Caenorhabditis elegans fust-1, FUS/TLS RNA binding protein homolog [Q18265]

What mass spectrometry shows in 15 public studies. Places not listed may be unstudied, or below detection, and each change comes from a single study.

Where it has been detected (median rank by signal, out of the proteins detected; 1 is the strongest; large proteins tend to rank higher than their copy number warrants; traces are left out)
- young adult	#980 of 5400 (1 study)
- whole animal	#1400 of 5000 (3 studies, 1300 to 1800)
- larva	#1500 of 3300 (1 study)
- dauer larva	#1500 of 3100 (1 study)
- whole body	#2000 of 5100 (4 studies, 1300 to 3000)
- whole organism	#2200 of 4800 (4 studies, 1800 to 3600)
- gonad	#1700 of 2700 (1 study)

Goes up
- day 5 vs day 1 of adulthood, wild type — whole adult C. elegans worms — 2× (n=4)
- daf-2(e1370) vs wild type, both at day 15 of adulthood — whole adult C. elegans worms — 1.9× (n=4)

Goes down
- tif-1A RNAi vs control RNAi at adult day 12 — whole adult Caenorhabditis elegans worms fed E. coli HT115 — 1.5× (n=5)

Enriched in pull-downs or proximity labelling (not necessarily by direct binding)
- DAF-16::TurboID pull-down vs control line pull-down, wild-type background — streptavidin pull-downs of biotinylated proteins from whole Caenorhabditis elegans animals — quantified only in DAF-16 wild type (n=3)
- DAF-16::TurboID pull-down in daf-2(e1370) vs control line pull-down — streptavidin pull-downs of biotinylated proteins from whole Caenorhabditis elegans animals — quantified only in DAF-16 daf-2 (n=3)
- UV-crosslinked vs non-crosslinked oligo(dT) capture, wild type — oligo(dT) pull-downs from young adult wild-type Caenorhabditis elegans worms — 160× (n=2)
- UV-crosslinked vs non-crosslinked oligo(dT) capture, vhl-1(ok161) mutant — oligo(dT) pull-downs from young adult vhl-1(ok161) mutant Caenorhabditis elegans worms — 37× (n=2)